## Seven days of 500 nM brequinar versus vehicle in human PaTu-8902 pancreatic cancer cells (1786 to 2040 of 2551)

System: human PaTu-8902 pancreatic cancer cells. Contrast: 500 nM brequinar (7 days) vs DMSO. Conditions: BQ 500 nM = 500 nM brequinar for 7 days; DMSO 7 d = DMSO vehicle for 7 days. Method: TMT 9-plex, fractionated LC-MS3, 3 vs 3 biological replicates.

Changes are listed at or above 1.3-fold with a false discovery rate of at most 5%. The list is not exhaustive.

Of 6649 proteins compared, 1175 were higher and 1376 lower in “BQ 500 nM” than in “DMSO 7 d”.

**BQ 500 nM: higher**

| Gene name | Name | Fold | Replicates agreeing |
| --- | --- | --- | --- |
| JAGN1 | Protein jagunal homolog 1 | 1.4-fold | 3/3 |
| KBTBD11 | Kelch repeat and BTB domain-containing protein 11 | 1.4-fold | 3/3 |
| RHOD | Rho-related GTP-binding protein RhoD | 1.4-fold | 3/3 |
| TSPAN15 | Tetraspanin-15 | 1.4-fold | 3/3 |
| TIMM44 | Mitochondrial import inner membrane translocase subunit TIM44 | 1.4-fold | 3/3 |
| PLEKHG6 | Pleckstrin homology domain-containing family G member 6 | 1.4-fold | 3/3 |
| GK5 | Glycerol kinase 5 | 1.4-fold | 3/3 |
| DOCK8 | Dedicator of cytokinesis protein 8 | 1.4-fold | 3/3 |
| PRKAR2A | cAMP-dependent protein kinase type II-alpha regulatory subunit | 1.4-fold | 3/3 |
| DYNLL2 | Dynein light chain 2, cytoplasmic | 1.4-fold | 3/3 |
| TMEM106B | Transmembrane protein 106B | 1.4-fold | 3/3 |
| HACL1 | 2-hydroxyacyl-CoA lyase 1 | 1.4-fold | 3/3 |
| MRPS31 | Small ribosomal subunit protein mS31 | 1.4-fold | 3/3 |
| HINT2 | Adenosine 5'-monophosphoramidase HINT2 | 1.4-fold | 3/3 |
| RAB3C | Ras-related protein Rab-3C | 1.4-fold | 3/3 |
| PTCD3 | Small ribosomal subunit protein mS39 | 1.4-fold | 3/3 |
| ING1 | Inhibitor of growth protein 1 | 1.4-fold | 3/3 |
| HSPB1 | Heat shock protein beta-1 | 1.4-fold | 3/3 |
| NIBAN1 | Protein Niban 1 | 1.4-fold | 3/3 |
| NMD3 | 60S ribosomal export protein NMD3 | 1.4-fold | 3/3 |
| MSX1 | Homeobox protein MSX-1 | 1.4-fold | 3/3 |
| MUL1 | Mitochondrial ubiquitin ligase activator of NFKB 1 | 1.4-fold | 3/3 |
| PUS1 | Pseudouridylate synthase 1 homolog | 1.4-fold | 3/3 |
| PPTC7 | Protein phosphatase PTC7 homolog | 1.4-fold | 3/3 |
| HPS5 | BLOC-2 complex member HPS5 | 1.4-fold | 3/3 |
| ABCB6 | ATP-binding cassette sub-family B member 6 | 1.4-fold | 3/3 |
| ADGRE5 | Adhesion G protein-coupled receptor E5 | 1.4-fold | 3/3 |
| MRPL35 | Large ribosomal subunit protein bL35m | 1.4-fold | 3/3 |
| NCAPH2 | Condensin-2 complex subunit H2 | 1.4-fold | 3/3 |
| LPCAT2 | Lysophosphatidylcholine acyltransferase 2 | 1.4-fold | 3/3 |
| SYNJ2BP | Synaptojanin-2-binding protein | 1.4-fold | 3/3 |
| UQCRC2 | Cytochrome b-c1 complex subunit 2, mitochondrial | 1.4-fold | 3/3 |
| ATP6V0D1 | V-type proton ATPase subunit d 1 | 1.4-fold | 3/3 |
| TRAM1 | Translocating chain-associated membrane protein 1 | 1.4-fold | 3/3 |
| RUNX1 | Runt-related transcription factor 1 | 1.4-fold | 3/3 |
| HTRA2 | Serine protease HTRA2, mitochondrial | 1.4-fold | 3/3 |
| DGLUCY | D-glutamate cyclase, mitochondrial | 1.4-fold | 3/3 |
| WDR89 | WD repeat-containing protein 89 | 1.4-fold | 3/3 |
| MBLAC2 | Acyl-coenzyme A thioesterase MBLAC2 | 1.4-fold | 3/3 |
| C5orf22 | UPF0489 protein C5orf22 | 1.4-fold | 3/3 |
| TJP3 | Tight junction protein ZO-3 | 1.4-fold | 3/3 |
| TP53RK | EKC/KEOPS complex subunit TP53RK | 1.4-fold | 3/3 |
| FKBP5 | Peptidyl-prolyl cis-trans isomerase FKBP5 | 1.4-fold | 3/3 |
| PI4K2A | Phosphatidylinositol 4-kinase type 2-alpha | 1.4-fold | 3/3 |
| CHCHD5 | Coiled-coil-helix-coiled-coil-helix domain-containing protein 5 | 1.4-fold | 3/3 |
| FBLN1 | Fibulin-1 | 1.4-fold | 3/3 |
| SLFN5 | Schlafen family member 5 | 1.4-fold | 3/3 |
| GOLM2 | Protein GOLM2 | 1.4-fold | 3/3 |
| ATP5F1A | ATP synthase F(1) complex subunit alpha, mitochondrial | 1.4-fold | 3/3 |
| CHCHD6 | MICOS complex subunit MIC25 | 1.4-fold | 3/3 |
| OAF | Out at first protein homolog | 1.4-fold | 3/3 |
| DCPS | m7GpppX diphosphatase | 1.4-fold | 3/3 |
| MIGA1 | Mitoguardin 1 | 1.4-fold | 3/3 |
| CIC | I3L2J0_HUMAN Protein capicua homolog | 1.4-fold | 3/3 |
| WDR26 | WD repeat-containing protein 26 | 1.4-fold | 3/3 |
| NNT | NAD(P) transhydrogenase, mitochondrial | 1.4-fold | 3/3 |
| RBSN | Rabenosyn-5 | 1.4-fold | 3/3 |
| FBXL19 | F-box/LRR-repeat protein 19 | 1.4-fold | 3/3 |
| TADA2B | Transcriptional adapter 2-beta | 1.4-fold | 3/3 |
| SNX14 | Sorting nexin-14 | 1.4-fold | 3/3 |
| RNF223 | RING finger protein 223 | 1.4-fold | 3/3 |
| INTS13 | Integrator complex subunit 13 | 1.4-fold | 3/3 |
| RFT1 | Man(5)GlcNAc(2)-PP-dolichol translocation protein RFT1 | 1.4-fold | 3/3 |
| PTPMT1 | Phosphatidylglycerophosphatase and protein-tyrosine phosphatase 1 | 1.4-fold | 3/3 |
| SEC22B | Vesicle-trafficking protein SEC22b | 1.4-fold | 3/3 |
| GALNT7 | N-acetylgalactosaminyltransferase 7 | 1.4-fold | 3/3 |
| ALG6 | Dolichyl pyrophosphate Man9GlcNAc2 alpha-1,3-glucosyltransferase | 1.4-fold | 3/3 |
| CFAP100 | Cilia- and flagella-associated protein 100 | 1.4-fold | 3/3 |
| HSD17B11 | Estradiol 17-beta-dehydrogenase 11 | 1.4-fold | 3/3 |
| SPRED2 | Sprouty-related, EVH1 domain-containing protein 2 | 1.4-fold | 3/3 |
| NISCH | Nischarin | 1.4-fold | 3/3 |
| LIG4 | DNA ligase 4 | 1.4-fold | 3/3 |
| UBL3 | Ubiquitin-like protein 3 | 1.3-fold | 3/3 |
| TUFM | Elongation factor Tu, mitochondrial | 1.3-fold | 3/3 |
| YBEY | Endoribonuclease YbeY | 1.3-fold | 3/3 |
| SLC35D1 | Nucleotide sugar transporter SLC35D1 | 1.3-fold | 3/3 |
| JUP | Junction plakoglobin | 1.3-fold | 3/3 |
| HNRNPUL2 | Heterogeneous nuclear ribonucleoprotein U-like protein 2 | 1.3-fold | 3/3 |
| BCL2L13 | Bcl-2-like protein 13 | 1.3-fold | 3/3 |
| CKAP4 | Cytoskeleton-associated protein 4 | 1.3-fold | 3/3 |
| NSUN2 | RNA cytosine C(5)-methyltransferase NSUN2 | 1.3-fold | 3/3 |
| ALDH7A1 | Alpha-aminoadipic semialdehyde dehydrogenase | 1.3-fold | 3/3 |
| SNX25 | Sorting nexin-25 | 1.3-fold | 3/3 |
| NFU1 | NFU1 iron-sulfur cluster scaffold homolog, mitochondrial | 1.3-fold | 3/3 |
| RHOG | Rho-related GTP-binding protein RhoG | 1.3-fold | 3/3 |
| FXN | Frataxin, mitochondrial | 1.3-fold | 3/3 |
| NDC1 | Nucleoporin NDC1 | 1.3-fold | 3/3 |
| ERICH1 | Glutamate-rich protein 1 | 1.3-fold | 3/3 |
| ACSF2 | Medium-chain acyl-CoA ligase ACSF2, mitochondrial | 1.3-fold | 3/3 |
| NDUFA2 | NADH dehydrogenase [ubiquinone] 1 alpha subcomplex subunit 2 | 1.3-fold | 3/3 |
| CHTF18 | Chromosome transmission fidelity protein 18 homolog | 1.3-fold | 3/3 |
| ACADS | Short-chain specific acyl-CoA dehydrogenase, mitochondrial | 1.3-fold | 3/3 |
| SMCHD1 | Structural maintenance of chromosomes flexible hinge domain-containing protein 1 | 1.3-fold | 3/3 |
| ADAR | Double-stranded RNA-specific adenosine deaminase | 1.3-fold | 3/3 |
| TMEM106C | Transmembrane protein 106C | 1.3-fold | 3/3 |
| CAVIN2 | Caveolae-associated protein 2 | 1.3-fold | 3/3 |
| PPIE | Peptidyl-prolyl cis-trans isomerase E | 1.3-fold | 3/3 |
| DNAJC25 | DnaJ homolog subfamily C member 25 | 1.3-fold | 3/3 |
| SUCLA2 | Succinate--CoA ligase [ADP-forming] subunit beta, mitochondrial | 1.3-fold | 3/3 |
| PIP4P1 | Type 1 phosphatidylinositol 4,5-bisphosphate 4-phosphatase | 1.3-fold | 3/3 |
| VAPB | Vesicle-associated membrane protein-associated protein B/C | 1.3-fold | 3/3 |
| CLDND1 | Claudin domain-containing protein 1 | 1.3-fold | 3/3 |
| GRAMD1C | Protein Aster-C | 1.3-fold | 3/3 |
| MAX | Protein max | 1.3-fold | 3/3 |
| PITPNM1 | Membrane-associated phosphatidylinositol transfer protein 1 | 1.3-fold | 3/3 |
| MTX1 | Metaxin-1 | 1.3-fold | 3/3 |
| FGFR1OP2 | FGFR1 oncogene partner 2 | 1.3-fold | 3/3 |
| CYB5B | Cytochrome b5 type B | 1.3-fold | 3/3 |
| NDUFA13 | NADH dehydrogenase [ubiquinone] 1 alpha subcomplex subunit 13 | 1.3-fold | 3/3 |
| RAB22A | Ras-related protein Rab-22A | 1.3-fold | 3/3 |
| FAM177A1 | Protein FAM177A1 | 1.3-fold | 3/3 |
| SLC12A6 | Solute carrier family 12 member 6 | 1.3-fold | 3/3 |
| OCIAD1 | OCIA domain-containing protein 1 | 1.3-fold | 3/3 |
| FLAD1 | FAD synthase | 1.3-fold | 3/3 |
| SNX27 | Sorting nexin-27 | 1.3-fold | 3/3 |
| GTF2H1 | General transcription factor IIH subunit 1 | 1.3-fold | 3/3 |
| AAK1 | AP2-associated protein kinase 1 | 1.3-fold | 3/3 |
| DSCC1 | Sister chromatid cohesion protein DCC1 | 1.3-fold | 3/3 |
| HACD3 | Very-long-chain (3R)-3-hydroxyacyl-CoA dehydratase 3 | 1.3-fold | 3/3 |
| RAB11FIP1 | Rab11 family-interacting protein 1 | 1.3-fold | 3/3 |
| ETFRF1 | Electron transfer flavoprotein regulatory factor 1 | 1.3-fold | 3/3 |
| RANBP2 | E3 SUMO-protein ligase RanBP2 | 1.3-fold | 3/3 |
| TIMM10B | Mitochondrial import inner membrane translocase subunit Tim10 B | 1.3-fold | 3/3 |
| RAD18 | E3 ubiquitin-protein ligase RAD18 | 1.3-fold | 3/3 |
| SAP30 | Histone deacetylase complex subunit SAP30 | 1.3-fold | 3/3 |
| ITGAV | Integrin alpha-V | 1.3-fold | 3/3 |
| MYORG | Myogenesis-regulating glycosidase | 1.3-fold | 3/3 |
| IMMT | MICOS complex subunit MIC60 | 1.3-fold | 3/3 |

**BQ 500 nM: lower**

| Gene name | Protein | Fold | Replicates agreeing |
| --- | --- | --- | --- |
| MTHFD1 | F5H2F4_HUMAN C-1-tetrahydrofolate synthase, cytoplasmic | 1.4-fold | 3/3 |
| TIPRL | TIP41-like protein | 1.4-fold | 3/3 |
| GRPR | Gastrin-releasing peptide receptor | 1.4-fold | 3/3 |
| PARVA | Alpha-parvin | 1.4-fold | 3/3 |
| PFAS | Phosphoribosylformylglycinamidine synthase | 1.4-fold | 3/3 |
| URI1 | Unconventional prefoldin RPB5 interactor 1 | 1.4-fold | 3/3 |
| SLC7A6OS | Probable RNA polymerase II nuclear localization protein SLC7A6OS | 1.4-fold | 3/3 |
| ANKHD1 | Ankyrin repeat and KH domain-containing protein 1 | 1.4-fold | 3/3 |
| PRKACA | cAMP-dependent protein kinase catalytic subunit alpha | 1.4-fold | 3/3 |
| SUGT1 | Protein SGT1 homolog | 1.4-fold | 3/3 |
| NUDT2 | Bis(5'-nucleosyl)-tetraphosphatase [asymmetrical] | 1.4-fold | 3/3 |
| RELA | Transcription factor p65 | 1.4-fold | 3/3 |
| PGD | 6-phosphogluconate dehydrogenase, decarboxylating | 1.4-fold | 3/3 |
| UNC13D | Protein unc-13 homolog D | 1.4-fold | 3/3 |
| UBQLN2 | Ubiquilin-2 | 1.4-fold | 3/3 |
| STK25 | Serine/threonine-protein kinase 25 | 1.4-fold | 3/3 |
| ZCCHC4 | rRNA N(6)-adenosine-methyltransferase ZCCHC4 | 1.4-fold | 3/3 |
| OTUD7B | OTU domain-containing protein 7B | 1.4-fold | 3/3 |
| IPO9 | Importin-9 | 1.4-fold | 3/3 |
| AIF1L | Allograft inflammatory factor 1-like | 1.4-fold | 3/3 |
| DDX47 | Probable ATP-dependent RNA helicase DDX47 | 1.4-fold | 3/3 |
| MAPK3 | Mitogen-activated protein kinase 3 | 1.4-fold | 3/3 |
| SEC24B | Protein transport protein Sec24B | 1.4-fold | 3/3 |
| ARHGEF16 | Rho guanine nucleotide exchange factor 16 | 1.4-fold | 3/3 |
| TAOK3 | Serine/threonine-protein kinase TAO3 | 1.4-fold | 3/3 |
| SYAP1 | Synapse-associated protein 1 | 1.4-fold | 3/3 |
| DNAJB12 | DnaJ homolog subfamily B member 12 | 1.4-fold | 3/3 |
| RABL6 | Rab-like protein 6 | 1.4-fold | 3/3 |
| PFDN2 | Prefoldin subunit 2 | 1.4-fold | 3/3 |
| HAUS8 | HAUS augmin-like complex subunit 8 | 1.4-fold | 3/3 |
| UBAP2 | Ubiquitin-associated protein 2 | 1.4-fold | 3/3 |
| NUDC | Nuclear migration protein nudC | 1.4-fold | 3/3 |
| CFL1 | Cofilin-1 | 1.4-fold | 3/3 |
| SNCG | Gamma-synuclein | 1.4-fold | 3/3 |
| RPL36A | Large ribosomal subunit protein eL42 | 1.4-fold | 3/3 |
| CMBL | Carboxymethylenebutenolidase homolog | 1.4-fold | 3/3 |
| PTPA | Serine/threonine-protein phosphatase 2A activator | 1.4-fold | 3/3 |
| DLGAP4 | Disks large-associated protein 4 | 1.4-fold | 3/3 |
| BIRC2 | Baculoviral IAP repeat-containing protein 2 | 1.4-fold | 3/3 |
| ZNF823 | Zinc finger protein 823 | 1.4-fold | 3/3 |
| PSMG2 | Proteasome assembly chaperone 2 | 1.4-fold | 3/3 |
| MRTO4 | mRNA turnover protein 4 homolog | 1.4-fold | 3/3 |
| PAK1 | Serine/threonine-protein kinase PAK 1 | 1.4-fold | 3/3 |
| LZTR1 | Leucine-zipper-like transcriptional regulator 1 | 1.4-fold | 3/3 |
| SLC31A1 | High affinity copper uptake protein 1 | 1.4-fold | 3/3 |
| DTX4 | E3 ubiquitin-protein ligase DTX4 | 1.4-fold | 3/3 |
| COASY | Bifunctional coenzyme A synthase | 1.4-fold | 3/3 |
| MAP2K3 | Dual specificity mitogen-activated protein kinase kinase 3 | 1.4-fold | 3/3 |
| GSDMD | Gasdermin-D | 1.4-fold | 3/3 |
| ANKRD17 | Ankyrin repeat domain-containing protein 17 | 1.4-fold | 3/3 |
| OS9 | Protein OS-9 | 1.4-fold | 3/3 |
| RPL36 | Large ribosomal subunit protein eL36 | 1.4-fold | 3/3 |
| RPL32 | Large ribosomal subunit protein eL32 | 1.4-fold | 3/3 |
| MAP3K4 | Mitogen-activated protein kinase kinase kinase 4 | 1.4-fold | 3/3 |
| DCTPP1 | dCTP pyrophosphatase 1 | 1.4-fold | 3/3 |
| ZNF629 | Zinc finger protein 629 | 1.4-fold | 3/3 |
| DYNLRB1 | Dynein light chain roadblock-type 1 | 1.4-fold | 3/3 |
| FKBP3 | Peptidyl-prolyl cis-trans isomerase FKBP3 | 1.4-fold | 3/3 |
| AK6 | Adenylate kinase isoenzyme 6 | 1.4-fold | 3/3 |
| SHC1 | SHC-transforming protein 1 | 1.4-fold | 3/3 |
| SH2D3A | SH2 domain-containing protein 3A | 1.4-fold | 3/3 |
| PCLAF | PCNA-associated factor | 1.4-fold | 3/3 |
| ANKMY2 | Ankyrin repeat and MYND domain-containing protein 2 | 1.4-fold | 3/3 |
| NEK9 | Serine/threonine-protein kinase Nek9 | 1.4-fold | 3/3 |
| HECTD3 | E3 ubiquitin-protein ligase HECTD3 | 1.4-fold | 3/3 |
| TBCEL | Tubulin-specific chaperone cofactor E-like protein | 1.4-fold | 3/3 |
| COX18 | Cytochrome c oxidase assembly protein COX18, mitochondrial | 1.4-fold | 3/3 |
| PARD3 | Partitioning defective 3 homolog | 1.4-fold | 3/3 |
| CPLX1 | Complexin-1 | 1.4-fold | 3/3 |
| ROCK2 | Rho-associated protein kinase 2 | 1.4-fold | 3/3 |
| CBL | E3 ubiquitin-protein ligase CBL | 1.4-fold | 3/3 |
| XPNPEP1 | Xaa-Pro aminopeptidase 1 | 1.4-fold | 3/3 |
| ARHGEF7 | Rho guanine nucleotide exchange factor 7 | 1.4-fold | 3/3 |
| SAR1B | Small COPII coat GTPase SAR1B | 1.4-fold | 3/3 |
| SH3BGRL | Adapter SH3BGRL | 1.4-fold | 3/3 |
| BROX | BRO1 domain-containing protein BROX | 1.4-fold | 3/3 |
| STK26 | Serine/threonine-protein kinase 26 | 1.4-fold | 3/3 |
| RPL11 | Large ribosomal subunit protein uL5 | 1.4-fold | 3/3 |
| SCFD2 | Sec1 family domain-containing protein 2 | 1.4-fold | 3/3 |
| TNFRSF12A | Tumor necrosis factor receptor superfamily member 12A | 1.4-fold | 3/3 |
| SDAD1 | Protein SDA1 homolog | 1.4-fold | 3/3 |
| CAMSAP1 | Calmodulin-regulated spectrin-associated protein 1 | 1.4-fold | 3/3 |
| POLR1A | DNA-directed RNA polymerase I subunit RPA1 | 1.4-fold | 3/3 |
| XPOT | Exportin-T | 1.4-fold | 3/3 |
| TUT7 | Terminal uridylyltransferase 7 | 1.4-fold | 3/3 |
| TPM3 | Tropomyosin alpha-3 chain | 1.4-fold | 3/3 |
| RPSA | Small ribosomal subunit protein uS2 | 1.4-fold | 3/3 |
| IFFO2 | Intermediate filament family orphan 2 | 1.4-fold | 3/3 |
| ARHGAP11A | Rho GTPase-activating protein 11A | 1.4-fold | 3/3 |
| RNPEP | Aminopeptidase B | 1.4-fold | 3/3 |
| LRSAM1 | E3 ubiquitin-protein ligase LRSAM1 | 1.4-fold | 3/3 |
| ARRB1 | Beta-arrestin-1 | 1.4-fold | 3/3 |
| YTHDF2 | YTH domain-containing family protein 2 | 1.4-fold | 3/3 |
| TNFRSF6B | Tumor necrosis factor receptor superfamily member 6B | 1.4-fold | 3/3 |
| MAP4 | Microtubule-associated protein 4 | 1.4-fold | 3/3 |
| SMC4 | Structural maintenance of chromosomes protein 4 | 1.4-fold | 3/3 |
| NME2 | Nucleoside diphosphate kinase B | 1.4-fold | 3/3 |
| TTK | Dual specificity protein kinase TTK | 1.4-fold | 3/3 |
| AARSD1 | Alanyl-tRNA editing protein Aarsd1 | 1.4-fold | 3/3 |
| DPH2 | 2-(3-amino-3-carboxypropyl)histidine synthase subunit 2 | 1.4-fold | 3/3 |
| AGAP3 | Arf-GAP with GTPase, ANK repeat and PH domain-containing protein 3 | 1.4-fold | 3/3 |
| FBXO21 | F-box only protein 21 | 1.4-fold | 3/3 |
| ANXA3 | Annexin A3 | 1.4-fold | 3/3 |
| PRKRIP1 | PRKR-interacting protein 1 | 1.4-fold | 3/3 |
| PGK1 | Phosphoglycerate kinase 1 | 1.4-fold | 3/3 |
| JARID2 | Protein Jumonji | 1.4-fold | 3/3 |
| FDPS | Farnesyl pyrophosphate synthase | 1.4-fold | 3/3 |
| UCK2 | Uridine-cytidine kinase 2 | 1.4-fold | 3/3 |
| TBC1D13 | TBC1 domain family member 13 | 1.4-fold | 3/3 |
| TRIM47 | E3 ubiquitin-protein ligase TRIM47 | 1.4-fold | 3/3 |
| EIF3M | Eukaryotic translation initiation factor 3 subunit M | 1.4-fold | 3/3 |
| UBAP2L | Ubiquitin-associated protein 2-like | 1.4-fold | 3/3 |
| PRPS2 | Ribose-phosphate pyrophosphokinase 2 | 1.4-fold | 3/3 |
| NEDD4L | E3 ubiquitin-protein ligase NEDD4-like | 1.4-fold | 3/3 |
| ZNF507 | Zinc finger protein 507 | 1.4-fold | 3/3 |
| MAPK1 | Mitogen-activated protein kinase 1 | 1.4-fold | 3/3 |
| TRIP10 | Cdc42-interacting protein 4 | 1.4-fold | 3/3 |
| ZWILCH | Protein zwilch homolog | 1.4-fold | 3/3 |
| ARHGAP23 | Rho GTPase-activating protein 23 | 1.4-fold | 3/3 |
| IKBKB | Inhibitor of nuclear factor kappa-B kinase subunit beta | 1.4-fold | 3/3 |
| TELO2 | Telomere length regulation protein TEL2 homolog | 1.4-fold | 3/3 |
| RFX3 | Transcription factor RFX3 | 1.4-fold | 3/3 |
| RABGGTA | Geranylgeranyl transferase type-2 subunit alpha | 1.4-fold | 3/3 |
| NSFL1C | NSFL1 cofactor p47 | 1.4-fold | 3/3 |
| GABARAPL2 | Gamma-aminobutyric acid receptor-associated protein-like 2 | 1.4-fold | 3/3 |
| SEC31A | Protein transport protein Sec31A | 1.4-fold | 3/3 |
| UBE2T | Ubiquitin-conjugating enzyme E2 T | 1.4-fold | 3/3 |